**CCT-beta (APZ42_012835) in Daphnia magna [A0A162RG33]**

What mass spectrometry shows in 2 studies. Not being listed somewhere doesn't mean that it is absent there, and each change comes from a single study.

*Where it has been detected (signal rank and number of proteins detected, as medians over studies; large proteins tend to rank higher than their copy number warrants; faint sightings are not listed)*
* whole organism [no. 140 of 2300 (1 study)]
* whole body [no. 350 of 4400 (1 study)]
* gut [no. 460 of 5000 (1 study)]